== Ig kappa chain V-III region MOPC 63 (P01661), Mus musculus ==

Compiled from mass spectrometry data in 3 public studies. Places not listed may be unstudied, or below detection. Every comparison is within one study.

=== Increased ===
- TLR9 ligand added vs none, in wild-type B cells stimulated with anti-IgM and anti-CD40 — splenic CD23+ B cells from mice, purified and stimulated in vitro — 2.4-fold (n=4)
- TLR9 ligand added vs none, in Rock1 knockout B cells stimulated with anti-IgM and anti-CD40 — splenic CD23+ B cells from mice, purified and stimulated in vitro — 2.5-fold (n=4)
- malaria-associated ARDS at 9 days post-infection vs uninfected control — TCA/acetone-precipitated serum of adult male DBA/2 mice — 4.2-fold (n=4)
- smooth muscle-specific LRP1 knockout vs wild type — superior mesenteric artery of 14-week-old mice — quantified only in LRP1 knockout (n=4)